# Bos taurus PRDX1, Peroxiredoxin-1

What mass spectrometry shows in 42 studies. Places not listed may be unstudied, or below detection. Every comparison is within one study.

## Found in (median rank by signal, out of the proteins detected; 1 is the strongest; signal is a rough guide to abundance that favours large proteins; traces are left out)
* myoblasts; no. 27 of 4800 (1 study)
* soft palate epithelial cells (Bos taurus with Foot-and-mouth disease virus); no. 22 of 2400 (1 study)
* endometrial epithelial cells; no. 28 of 1700 (1 study)
* anterior pituitary; no. 56 of 3800 (1 study)
* oocytes; no. 27 of 700 (2 studies, 24 to 30)
* cumulus cells; no. 58 of 2100 (1 study)
* submandibular gland; no. 80 of 3100 (1 study)
* testis; no. 120 of 4400 (1 study)
* kidney; no. 140 of 5200 (1 study)
* blastocyst; no. 100 of 2200 (2 studies, 24 to 180)
* corpus luteum; no. 97 of 1700 (1 study)
* arcuate nucleus; no. 160 of 4300 (1 study)
* vitreous humor; no. 94 of 1200 (1 study)
* MDBK cells; no. 160 of 3100 (1 study)
* granulosa cells; no. 180 of 4100 (1 study)
* embryo; no. 120 of 1700 (1 study)
* peripheral blood lymphocytes; no. 130 of 1900 (1 study)
* 8-12 cell embryo; no. 120 of 1600 (1 study)
* MDBK cells (Bos taurus with Caprine alphaherpesvirus 1); no. 170 of 3100 (1 study)
* 4-6 cell embryo; no. 120 of 1600 (1 study)
* longissimus thoracis muscle; no. 100 of 600 (1 study)
* rumen epithelium; no. 250 of 3000 (1 study)
* skeletal muscle; no. 120 of 580 (2 studies, 100 to 130)
* foodcrust; no. 84 of 230 (1 study)
* cerebral cortex; no. 220 of 1200 (1 study)
* milk somatic cells; no. 250 of 1500 (1 study)
* blood serum; no. 210 of 400 (1 study)
* sperm; no. 1200 of 1700 (3 studies, 520 to 1200)

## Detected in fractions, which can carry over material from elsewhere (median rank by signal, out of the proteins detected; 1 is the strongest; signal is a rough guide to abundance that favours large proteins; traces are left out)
* vitreous humor, extracellular vesicles; no. 29 of 970 (1 study)
* oviduct, decellularized extracellular matrix; no. 71 of 2500 (1 study)
* endometrium, decellularized extracellular matrix; no. 100 of 1900 (1 study)
* BL20 cells, extracellular vesicles (Bos taurus with Theileria annulata); no. 72 of 810 (1 study)
* uterine fluid, extracellular vesicles; no. 100 of 1600 (2 studies, 66 to 140)
* rod outer segments, membranes; no. 160 of 2900 (1 study)
* ovarian cortex, decellularized extracellular matrix; no. 130 of 1900 (1 study)
* ovarian medulla, decellularized extracellular matrix; no. 150 of 2200 (1 study)
* lens cortex, soluble fraction; no. 120 of 710 (1 study)
* lens cortex, insoluble fraction; no. 160 of 1200 (1 study)
* milk, extracellular vesicles; no. 110 of 500 (2 studies, 80 to 140)
* fetal bovine serum, small extracellular vesicles; no. 140 of 800 (1 study)
* articular cartilage, culture medium; no. 130 of 470 (1 study)
* bone, guanidine HCl extract; no. 170 of 620 (1 study)
* seminal plasma, extracellular vesicles; no. 350 of 1800 (1 study)
* heart, mitochondria; no. 1000 of 3500 (1 study)

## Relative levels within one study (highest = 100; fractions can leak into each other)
* oviduct decellularized extracellular matrix 100, endometrium decellularized extracellular matrix 47, ovarian cortex decellularized extracellular matrix 38, ovarian medulla decellularized extracellular matrix 35

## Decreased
* heat inactivation after EV depletion vs no heat inactivation — small extracellular vesicles isolated by ultracentrifugation from foetal bovine serum — 2.2× (n=3)
* heat inactivation after EV depletion vs heat inactivation before EV depletion — small extracellular vesicles isolated by ultracentrifugation from foetal bovine serum — 1.8× (n=3)

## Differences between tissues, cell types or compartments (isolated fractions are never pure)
* endometrium vs oviduct — Bos taurus decellularized extracellular matrix — 1.9× lower (n=10)
* outer cortex region 1 vs outer cortex region 2 — soluble fraction of lens cortex fiber cells from bovine lenses — 1.6× higher (n=4)
* outer cortex region 2 vs inner cortex — insoluble fraction of lens cortex fiber cells from bovine lenses — 2.1× lower (n=4)